**Siae Sialate O-acetylesterase, Mus musculus [P70665]**

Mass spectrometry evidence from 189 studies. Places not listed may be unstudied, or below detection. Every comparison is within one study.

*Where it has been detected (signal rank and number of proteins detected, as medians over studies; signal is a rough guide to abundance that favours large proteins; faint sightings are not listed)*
• urine — #220 of 610 (4 studies, 130 to 240)
• reprogrammed hepatocytes — #740 of 3800 (1 study)
• peritoneal mast cells — #960 of 4700 (1 study)
• liver sinusoidal endothelial cells — #1100 of 6500 (1 study)
• saliva — #690 of 2200 (1 study)
• cecal contents (microbial community with Mus musculus) — #690 of 1800 (1 study)
• skin fibroblasts — #1400 of 5400 (1 study)
• podocytes — #1700 of 7400 (1 study)
• neural stem cells — #850 of 1500 (1 study)
• macrophages — #1800 of 5500 (2 studies, 1600 to 2100)
• MIN6 cells — #2300 of 8300 (1 study)
• colon — #2500 of 8800 (3 studies, 550 to 4700)
• cerebrospinal fluid — #1300 of 2200 (3 studies, 720 to 1400)
• hematopoietic progenitor cells — #2200 of 6600 (1 study)
• hepatoma cells — #2600 of 8600 (1 study)
• RAW264.7 cells — #1500 of 2800 (1 study)
• cecum — #1900 of 4200 (1 study)
• immortalized bone marrow-derived macrophages — #2200 of 5100 (1 study)
• quadriceps muscle — #1700 of 3100 (1 study)
• jejunum — #2700 of 7600 (2 studies, 1400 to 4100)
• hepatocytes — #2600 of 6600 (3 studies, 2000 to 3700)
• splenic red pulp macrophages — #2600 of 6400 (1 study)
• liver endothelial cells — #2100 of 4100 (1 study)
• intestinal epithelial cells — #2800 of 7300 (1 study)
• cortex — #2700 of 6700 (1 study)
• nucleus pulposus — #2200 of 4300 (1 study)
• bone marrow-derived macrophages — #2700 of 6200 (8 studies, middle half 2200 to 3200)
• liver — #2700 of 5700 (47 studies, middle half 2100 to 3100)
• synovial fluid cells — #2000 of 3100 (1 study)
• CD8+ T cells — #3000 of 6800 (4 studies, 2500 to 4400)
• small intestine — #3000 of 6900 (1 study)
• pancreatic islets — #3400 of 8400 (3 studies, 3200 to 3800)
• bone marrow inflammatory monocytes — #3000 of 6700 (1 study)
• small intestine epithelium — #2400 of 4200 (2 studies, 2000 to 2900)
• preosteoclasts — #2800 of 5600 (1 study)
• ovary — #3100 of 6900 (2 studies, 3100 to 3200)
• Hoxb8-derived macrophages — #2700 of 5100 (2 studies, 2700 to 2800)
• sperm — #2400 of 4000 (2 studies, 1700 to 3100)
• calvarial osteoblasts — #2700 of 4800 (1 study)
• Hoxb8 progenitor cells — #2700 of 4800 (1 study)
• AML12 cells — #2600 of 4100 (1 study)
• γδT17 cells — #3200 of 6100 (1 study)
• distal colon — #3200 of 6000 (1 study)
• pancreatic cancer cells — #3500 of 7100 (1 study)
• intestine — #3700 of 7800 (2 studies)
• cultured microglia — #3500 of 7000 (1 study)
• natural killer cells — #2800 of 4600 (1 study)
• lung neutrophils — #2600 of 3800 (1 study)
• testis — #3800 of 8300 (2 studies, 3600 to 4000)
• AML cells — #3200 of 5600 (1 study)
• astrocytes — #3600 of 6800 (2 studies, 3500 to 3700)
• cortical cultures (Mus musculus with Human alphaherpesvirus 1) — #2800 of 4100 (1 study)
• T cells — #3100 of 5100 (2 studies, 2700 to 3500)
• spinal cord stem cell cultures — #3100 of 4900 (1 study)
• preMegE bone marrow progenitors — #2900 of 4200 (1 study)
• ileum — #3400 of 6100 (1 study)
• proximal colon — #3400 of 5900 (1 study)
• peritoneal exudate cells — #3100 of 4700 (1 study)
• IMG microglial cells — #4000 of 7700 (2 studies, 3300 to 4800)
• spleen — #4200 of 8300 (5 studies, 4000 to 5300)
• colon epithelial cells — #4000 of 7300 (2 studies, 3300 to 4600)
• microglia — #3600 of 6100 (6 studies, 310 to 4500)
• Th2 cells — #4000 of 7100 (1 study)
• CD4+ T cells — #4100 of 7200 (4 studies, 2900 to 4800)
• primary hepatocytes — #3400 of 4900 (2 studies, 3300 to 3500)
• lung — #3900 of 6300 (5 studies, 2600 to 5900)
• cerebral cortex — #4100 of 6800 (1 study)
• N9 microglia — #4000 of 6300 (1 study)
• kidney tubules — #4000 of 6600 (1 study)
• embryonic fibroblasts — #4800 of 8800 (3 studies, 4700 to 6100)
• hypothalamus — #4000 of 6300 (1 study)
• kidney — #4000 of 6000 (3 studies, 3400 to 4200)
• embryonic stem cells — #3900 of 5700 (3 studies, 3400 to 5400)
• primary neurons — #4900 of 9200 (1 study)
• tenocytes — #4100 of 6200 (1 study)
• thymus — #4600 of 7900 (2 studies)
• fibroblasts — #4600 of 7900 (1 study)
• mast cells — #4300 of 6600 (1 study)
• cortical astrocytes — #4300 of 6500 (1 study)
• NSC-34 cells — #4300 of 6300 (1 study)
• BV-2 cells — #4600 of 7100 (2 studies, 3900 to 5300)
• spermatogonia — #4900 of 7300 (1 study)
• spinal cord macrophages — #5500 of 8400 (1 study)
• brain — #6100 of 9900 (1 study)

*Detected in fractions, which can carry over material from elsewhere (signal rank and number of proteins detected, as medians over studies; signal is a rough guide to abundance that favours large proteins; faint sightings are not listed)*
• 9091 pancreatic cancer cells, culture medium — #530 of 2700 (1 study)
• 8661 pancreatic cancer cells, culture medium — #550 of 2600 (1 study)
• primary hepatocytes, culture medium — #730 of 2900 (1 study)
• liver, post-nuclear supernatant — #940 of 3800 (1 study)
• bone marrow, membranes — #1700 of 8900 (1 study)
• liver, cytoplasm — #2000 of 6600 (1 study)

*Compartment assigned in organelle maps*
• lysosome — E14TG2a cells

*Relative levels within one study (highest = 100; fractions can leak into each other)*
• cultured microglia 100, BV-2 cells 30, microglia 9
• liver 100, kidney 31, brain 23
• fractions of 4T1 cells: motile vesicles 100, 2800 g pellet 19, blebbisomes 4, large extracellular vesicles 4, down to small extracellular vesicles 3

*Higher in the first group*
• anti-CD40 (40 h) vs naive, in B cells purified from lymph nodes of adult C57BL/6 mice: quantified only in CD40 (n=3)
• Ant2 knockout vs wild type, in CD8 T cells from spleen of mice: quantified only in Ant2 knockout (n=5)
• pexidartinib (PLX3397) microglia depletion vs untreated control, in cerebrospinal fluid of 3-month-old C57BL/6J mice: 1.7-fold (n=9)
• medium from Atg7 knockout adipocytes vs medium from wild type adipocytes, both on high-fat diet, in medium conditioned for 24 h by gonadal white adipose tissue adipocytes from high-fat-diet-fed mice: 1.7-fold (n=4)
• differentiated enterocyte-like state (Wnt inhibition with IWP-2) vs crypt-like state (Wnt stimulation with CHIR99021), in mini-gut organoids grown from mouse Lgr5+ intestinal stem cells in Matrigel: 1.9-fold (n=3)
• differentiated (Wnt inhibition, IWP-2) vs crypt-like (Wnt stimulation, CHIR99021), in mini-gut organoids grown in Matrigel from mouse Lgr5+ intestinal stem cells: 1.9-fold (n=3)
• bleomycin (21 days) vs PBS, in wild type, in lung of adult C57BL/6J mice: 1.6-fold (n=3)
• 32 °C vs 37 °C, both in 350 mOsm/l medium, in quiescent primary lung fibroblasts from mice, grown to confluence in culture: 1.7-fold (n=2)
• Cln3Δex7/8 homozygous vs control, at 12 months of age, in acutely isolated (CD11b MACS) microglia from mice: 1.8-fold (n=4)
• beta-cell Vps41 knockout vs floxed control, in pancreatic islets of female mice: 2.2-fold (n=3)
• high-fat diet vs control diet, in subcutaneous white adipose tissue of adult male C57BL/6 mice: 8.6-fold (n=6)

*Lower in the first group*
• trametinib plus nintedanib (3 days) vs untreated, in secreted proteins in concentrated culture supernatant of mouse 9091 pancreatic cancer cells: 1.7-fold (n=3)
• Eif4a1 knockout vs wild type, in splenic B cells from Cd23-cre mice activated for 24 h on CD40L-expressing feeder cells with IL-4: quantified only in Control (n=3)
• TLR9 ligand added vs none, in wild-type B cells stimulated with anti-IgM and anti-CD40, in splenic CD23+ B cells from mice, purified and stimulated in vitro: 1.3-fold (n=4)
• LPS (10 ng/ml, 24 h) vs untreated, in bone marrow-derived macrophages differentiated in vitro with M-CSF from C57BL/6J mice: 1.5-fold (n=4)
• 4 weeks vs 1 week of age, in brain of C57BL/6J mice: 1.6-fold (n=9)
• CD3/CD28 activation for 48 h vs non-stimulated, empty vector, in primary CD4+ T cells from mice transduced with an empty vector: 1.6-fold (n=4)
• CD3/CD28 stimulation for 48 h vs not stimulated, Foxk1 knockout, in CD8+ T cells from wild-type mice: 4.6-fold (n=4)
• wild-type C. rodentium-attached cells (6 dpi) vs uninfected, in EpCAM+ colonic epithelial cells sorted from distal colon of C57BL/6 mice: 2.5-fold (n=3)
• CRM12 C. rodentium-attached cells (6 dpi) vs uninfected, in EpCAM+ colonic epithelial cells sorted from distal colon of C57BL/6 mice: 1.9-fold (n=3)
• treated vs untreated, in distal colon of mice: 1.6-fold (n=8)
• day 3 vs day 0 of reprogramming, CYLD-deficient, in mouse embryonic fibroblasts and early iPSC colonies during reprogramming with Yamanaka factors: 1.5-fold (n=3)
• 48 h of epiblast-like cell induction vs untreated, in mouse embryonic stem cells (E14TG2a) differentiated towards epiblast-like cells: 2.5-fold (n=4)
• CCDC134 knockout vs control sgRen, in Hoxb8-immortalized myeloid progenitors from C57BL/6 mice differentiated into macrophages in culture: 1.7-fold (n=4)
• LPS (24 h) vs untreated, in wild type cells, in immortalized adult-derived mouse microglial (IMG) cells: 1.7-fold (n=3)
• LPS (24 h) vs untreated, in Kdm5b knockout cells, in immortalized adult-derived mouse microglial (IMG) cells: 2.1-fold (n=3)
• wild-type Citrobacter rodentium infection vs uninfected, in intestinal epithelial cells isolated from the colon of mice: 1.6-fold (n=2)
• 4 weeks vs 1 week of age, in kidney of C57BL/6J mice: 2.6-fold (n=10)
• ischemia-reperfusion injury vs sham, both on methionine-deprived diet, in kidney of male mice: 1.9-fold (n=3)
• high-fat diet vs chow diet, both vehicle-treated, in liver tissue of adult male C57BL/6N mice on a high-fat diet vs liver tissue of adult male C57BL/6N mice on a chow diet: 2-fold (n=3)
• high-fat diet vs normal chow diet, in liver of adult male C57BL/6J mice: 2.5-fold (n=2)
• hepatocyte Tsc1 knockout vs wild type, in livers of adult female mice after 24 h fasting: 1.5-fold (n=4)
• advanced NASH (fibrotic) vs normal, in liver of mice: 2.1-fold (n=8)
• hepatocyte-specific Atg7 knockout vs control, in cytoplasmic fraction of livers from 3-month-old C57BL/6 mice: 1.5-fold
• Neisseria OMVs (50 µg/mL, 24 h) vs PBS, in mouse macrophages in culture: 1.6-fold (n=3)
• low arginine vs normal arginine medium, both with DMSO, in mouse MBEC4 brain microvascular endothelial cells: 2.1-fold (n=3)
• low arginine vs normal arginine medium, both with GCN2iB, in mouse MBEC4 brain microvascular endothelial cells: 2.2-fold (n=3)
• BB94 vs DMSO, in conditioned medium of cultured pancreatic cancer cells derived from KPCP mouse tumors: 2.2-fold (n=3)
• treated vs untreated, in proximal colon of mice: 1.5-fold (n=8)
• pathogenic Th2 (TSLP + anti-GITR) vs classical Th2 polarisation, in HDAC1 knockout cells, in in vitro polarised CD4+ T cells from spleen and lymph nodes of mice: 1.4-fold (n=4)
• proximal tubule megalin deletion vs Cre-negative control, before cardiac arrest and CPR, in 24 h urine collections from adult LRP2(fl/fl);apoE-Cre mice: 4-fold (n=2)

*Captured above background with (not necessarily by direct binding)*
• LysoTag lysosome IP vs mock IP, wild-type VPS35, in anti-HA pull-downs from immortalized mouse embryonic fibroblasts: 33-fold (n=6)
• LysoTag lysosome IP vs mock IP, VPS35 D620N, in anti-HA pull-downs from immortalized mouse embryonic fibroblasts: 67-fold (n=6)
• LysoTag lysosome IP vs mock IP, in anti-HA pull-downs from homozygous VPS35 D620N knock-in mouse embryonic fibroblasts: 20-fold (n=6)
• LysoTag (L+) lysosome IP vs control (L-) IP, in lysosome immunoprecipitates from liver of adult mice: 79-fold (n=3)

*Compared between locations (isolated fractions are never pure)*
• MoVes vs small EVs, in extracellular vesicles from mouse 4T1 breast cancer cells: 38-fold higher (n=3)
• MoVes vs large EVs, in extracellular vesicles from mouse 4T1 breast cancer cells: 21-fold higher (n=3)
• distal vs proximal colon epithelium, in Mus musculus: 1.7-fold higher (n=4)
• kidney vs liver, ZT4, in Mus musculus nuclear extract: 2.1-fold higher (n=3)
• kidney vs liver, ZT7, in Mus musculus nuclear extract: 2.2-fold higher (n=3)
• liver vs brain, in Mus musculus: 4.3-fold higher (n=2)
• lung vs liver, ZT7, in Mus musculus nuclear extract: 2.8-fold higher (n=3)
• sorted mast cells vs total peritoneal exudate cells, in Mus musculus: 22-fold higher (n=6)